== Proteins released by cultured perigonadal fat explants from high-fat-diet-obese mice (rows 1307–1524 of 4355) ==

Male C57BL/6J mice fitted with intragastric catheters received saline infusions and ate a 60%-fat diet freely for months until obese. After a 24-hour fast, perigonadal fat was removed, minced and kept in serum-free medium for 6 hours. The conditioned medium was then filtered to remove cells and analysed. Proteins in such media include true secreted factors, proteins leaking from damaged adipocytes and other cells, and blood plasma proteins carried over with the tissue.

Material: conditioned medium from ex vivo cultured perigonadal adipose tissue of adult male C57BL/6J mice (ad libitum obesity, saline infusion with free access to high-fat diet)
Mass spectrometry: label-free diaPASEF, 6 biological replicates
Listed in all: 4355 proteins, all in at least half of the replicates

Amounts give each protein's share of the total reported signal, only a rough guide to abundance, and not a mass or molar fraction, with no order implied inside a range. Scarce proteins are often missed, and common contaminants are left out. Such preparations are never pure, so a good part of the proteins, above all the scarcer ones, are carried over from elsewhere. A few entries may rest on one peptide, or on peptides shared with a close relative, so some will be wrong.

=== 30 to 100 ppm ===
Mth938 domain-containing protein (Aamdc); L-aminoadipate-semialdehyde dehydrogenase-phosphopantetheinyl transferase (Aasdhppt); Very long-chain specific acyl-CoA dehydrogenase, mitochondrial (Acadvl); Apoptotic chromatin condensation inducer in the nucleus (Acin1); Acyl-coenzyme A thioesterase 9, mitochondrial (Acot9); Gamma-adducin (Add3); AH receptor-interacting protein (Aip); A-kinase anchor protein 9 (Akap9); Aldose reductase-related protein 2 (Akr1b8); Aldehyde dehydrogenase family 3 member B2 (Aldh3b2); Alpha-amylase 1 (Amy1); DNA repair nuclease/redox regulator APEX1 (Apex1); Apoptosis inhibitor 5 (Api5); Apolipoprotein C-II (Apoc2); Apolipoprotein C-III (Apoc3); Amyloid-beta precursor protein (App); DCC-interacting protein 13-alpha (Appl1); ADP-ribosylation factor 5 (Arf5); Arpin (Arpin); Argininosuccinate lyase (Asl).
Ubiquitin-like-conjugating enzyme ATG3 (Atg3); Atlastin-2 (Atl2); V-type proton ATPase subunit F (Atp6v1f); Brain acid soluble protein 1 (Basp1); Apoptosis regulator BAX (Bax); B-cell receptor-associated protein 31 (Bcap31); Biglycan (Bgn); eIF5-mimic protein 2 (Bzw1); Complement C1q subcomponent subunit A (C1qa); Complement C1r-A subcomponent (C1ra); Calcyphosin-like protein (Capsl); Caveolin-2 (Cav2); Hematopoietic progenitor cell antigen CD34 (Cd34); Macrosialin (Cd68); CD99 antigen (Cd99); Hsp90 co-chaperone Cdc37 (Cdc37); Cell division control protein 42 homolog (Cdc42); Cadherin-5 (Cdh5); Centrosomal protein of 162 kDa (Cep162); Acylcarnitine hydrolase (Ces2c).
Cold-inducible RNA-binding protein (Cirbp); Clustered mitochondria protein homolog (Cluh); Collagen alpha-1(XIV) chain (Col14a1); Collagen alpha-1(III) chain (Col3a1); Collagen alpha-2(IV) chain (Col4a2); Coatomer subunit epsilon (Cope); Coatomer subunit zeta-1 (Copz1); Cytochrome c oxidase copper chaperone (Cox17); Carboxypeptidase B2 (Cpb2); Carboxypeptidase N catalytic chain (Cpn1); Serine/threonine-protein phosphatase CPPED1 (Cpped1); Protein CTLA-2-alpha (Ctla2a); Src substrate cortactin (Cttn); Dynactin subunit 4 (Dctn4); Probable ATP-dependent RNA helicase DDX17 (Ddx17); Probable ATP-dependent RNA helicase DDX6 (Ddx6); DENN domain-containing protein 2C (Dennd2c); Dehydrogenase/reductase SDR family member 4 (Dhrs4); Dihydrolipoyllysine-residue acetyltransferase component of pyruvate dehydrogenase complex, mitochondrial (Dlat); DnaJ homolog subfamily A member 2 (Dnaja2).
Dihydropyrimidinase-related protein 3 (Dpysl3); Eukaryotic translation initiation factor 1b (Eif1b); Eukaryotic translation initiation factor 2 subunit 3, X-linked (Eif2s3x); Eukaryotic translation initiation factor 3 subunit D (Eif3d); Eukaryotic translation initiation factor 3 subunit F (Eif3f); Eukaryotic translation initiation factor 3 subunit M (Eif3m); Eukaryotic translation initiation factor 4B (Eif4b); Emerin (Emd); Enolase-phosphatase E1 (Enoph1); Epiplakin (Eppk1); RNA-binding protein EWS (Ewsr1); Oxaloacetate tautomerase Fahd2a, mitochondrial (Fahd2a); Phenylalanine--tRNA ligase beta subunit (Farsb); Low affinity immunoglobulin gamma Fc region receptor II (Fcgr2); Filamin-B (Flnb); Protein farnesyltransferase/geranylgeranyltransferase type-1 subunit alpha (Fnta); Trifunctional purine biosynthetic protein adenosine-3 (Gart); Glutamate--cysteine ligase catalytic subunit (Gclc); Gem-associated protein 5 (Gemin5); FAD-linked sulfhydryl oxidase ALR (Gfer).
GDP-L-fucose synthase (Gfus); Glutaredoxin-related protein 5, mitochondrial (Glrx5); Golgi reassembly-stacking protein 2 (Gorasp2); Glypican-1 (Gpc1); Phosphatidylinositol-glycan-specific phospholipase D (Gpld1); Glutathione S-transferase kappa 1 (Gstk1); Histone H2B type 1-A (H2bc1); Hepatocyte growth factor activator serine protease (Hgfac); Hepatocyte growth factor-regulated tyrosine kinase substrate (Hgs); GTPase HRas (Hras); Heat shock 70 kDa protein 4L (Hspa4l); Isocitrate dehydrogenase [NADP], mitochondrial (Idh2); Insulin-like growth factor-binding protein 3 (Igfbp3); Immunoglobulin kappa chain variable 9-120 (Igkv9-120); Interleukin enhancer-binding factor 3 (Ilf3); Importin-5 (Ipo5); IST1 homolog (Ist1); Lipopolysaccharide-binding protein (Lbp); Neutrophil gelatinase-associated lipocalin (Lcn2); Legumain (Lgmn).
LHFPL tetraspan subfamily member 4 protein (Lhfpl4); Leukemia inhibitory factor (Lif); LIM and senescent cell antigen-like-containing domain protein 2 (Lims2); Leucine-rich repeat-containing protein 57 (Lrrc57); U6 snRNA-associated Sm-like protein LSm4 (Lsm4); Lysozyme C-2 (Lyz2); Alpha-mannosidase 2C1 (Man2c1); Dual specificity mitogen-activated protein kinase kinase 1 (Map2k1); Mitogen-activated protein kinase 14 (Mapk14); Mannan-binding lectin serine protease 1 (Masp1); S-adenosylmethionine synthase isoform type-2 (Mat2a); Methyl-CpG-binding protein 2 (Mecp2); Methionine aminopeptidase 2 (Metap2); MOB kinase activator 1B (Mob1b/Mob1a); Methionine-R-sulfoxide reductase B3, mitochondrial (Msrb3); Protein LYRIC (Mtdh); Myosin-10 (Myh10); Gamma-soluble NSF attachment protein (Napg); Nck-associated protein 1 (Nckap1); Cytochrome c oxidase subunit NDUFA4 (Ndufa4).
Neudesin (Nenf); Nischarin (Nisch); Nicotinamide N-methyltransferase (Nnmt); Atrial natriuretic peptide receptor 3 (Npr3); Neuropilin-1 (Nrp1); OCIA domain-containing protein 1 (Ociad1); Oxidation resistance protein 1 (Oxr1); Ig kappa chain V-VI region XRPC 44 (P01675); Ig heavy chain V region MOPC 141 (P01819); Protein mono-ADP-ribosyltransferase PARP3 (Parp3); Pterin-4-alpha-carbinolamine dehydratase 2 (Pcbd2); PDZ and LIM domain protein 7 (Pdlim7); Prefoldin subunit 1 (Pfdn1); Protein-glucosylgalactosylhydroxylysine glucosidase (Pgghg); Perilipin-3 (Plin3); NADPH--cytochrome P450 reductase (Por); Periplakin (Ppl); Serine/threonine-protein phosphatase PP1-alpha catalytic subunit (Ppp1ca); Protein phosphatase 1 regulatory subunit 1A (Ppp1r1a); Protein arginine N-methyltransferase 1 (Prmt1).
Prostamide/prostaglandin F synthase (Prxl2b); 26S proteasome regulatory subunit 10B (Psmc6); Proteasome activator complex subunit 3 (Psme3); Protein-tyrosine kinase 2-beta (Ptk2b); Parathymosin (Ptms); Protein tyrosine phosphatase type IVA 2 (Ptp4a2); Receptor-type tyrosine-protein phosphatase gamma (Ptprg); Putative peptidyl-tRNA hydrolase PTRHD1 (Ptrhd1); Ras-related protein Rab-21 (Rab21); Ras-related protein Rab-5A (Rab5a); Ras-related protein Rab-5C (Rab5c); Ras-related protein Rab-6A (Rab6a); UV excision repair protein RAD23 homolog A (Rad23a); RNA-binding protein Raly (Raly); Retinol-binding protein 1 (Rbp1); E3 ubiquitin-protein ligase RBX1 (Rbx1); Resistin-like gamma (Retnlg); Oligoribonuclease, mitochondrial (Rexo2); Protein rogdi homolog (Rogdi); Ribose-5-phosphate isomerase (Rpia).
Large ribosomal subunit protein eL15 (Rpl15); Large ribosomal subunit protein eL27 (Rpl27); Large ribosomal subunit protein eL31 (Rpl31); Large ribosomal subunit protein eL33 (Rpl35a); Large ribosomal subunit protein eL36 (Rpl36); Large ribosomal subunit protein eL38 (Rpl38); Large ribosomal subunit protein uL6 (Rpl9); Small ribosomal subunit protein eS10 (Rps10); Small ribosomal subunit protein uS17 (Rps11); Small ribosomal subunit protein uS12 (Rps23); Small ribosomal subunit protein eS4 (Rps4x); Small ribosomal subunit protein eS8 (Rps8); Small COPII coat GTPase SAR1B (Sar1b); Succinate dehydrogenase assembly factor 4, mitochondrial (Sdhaf4); Selenoprotein P (Selenop); Semaphorin-3C (Sema3c); Septin-9 (Septin9); Endophilin-B1 (Sh3glb1); ADP/ATP translocase 1 (Slc25a4); Slit homolog 3 protein (Slit3).
Antileukoproteinase (Slpi); SPARC-related modular calcium-binding protein 1 (Smoc1); U1 small nuclear ribonucleoprotein A (Snrpa); Small nuclear ribonucleoprotein Sm D2 (Snrpd2); Small nuclear ribonucleoprotein Sm D3 (Snrpd3); Alpha-1-syntrophin (Snta1); Sorting nexin-1 (Snx1); Sorting nexin-6 (Snx6); Kunitz-type protease inhibitor 2 (Spint2); Signal transducing adapter molecule 1 (Stam); Signal transducer and activator of transcription 5A (Stat5a); Stromal interaction molecule 1 (Stim1); Stathmin (Stmn1); Syntaxin-4 (Stx4); Testis development-related protein (Tdrp); Protein-glutamine gamma-glutamyltransferase 2 (Tgm2); Thrombospondin-2 (Thbs2); Mitochondrial import inner membrane translocase subunit Tim13 (Timm13); Mitochondrial import inner membrane translocase subunit Tim8 B (Timm8b); Triokinase/FMN cyclase (Tkfc).
Transmembrane emp24 domain-containing protein 10 (Tmed10); Transportin-1 (Tnpo1); Tripeptidyl-peptidase 2 (Tpp2); Heat shock protein 75 kDa, mitochondrial (Trap1); E3 ubiquitin-protein ligase TRIM32 (Trim32); Multifunctional methyltransferase subunit TRM112-like protein (Trmt112); Ubiquitin-protein ligase E3C (Ube3c); Ubiquitin domain-containing protein UBFD1 (Ubfd1); Ubiquilin-2 (Ubqln2); Ubiquitin carboxyl-terminal hydrolase isozyme L1 (Uchl1); General vesicular transport factor p115 (Uso1); Protein VAC14 homolog (Vac14); Valine--tRNA ligase (Vars1); Intermembrane lipid transfer protein VPS13C (Vps13c); Vacuolar protein-sorting-associated protein 36 (Vps36); Vesicle transport through interaction with t-SNAREs homolog 1B (Vti1b); Exportin-1 (Xpo1); Protein archease (Zbtb8os).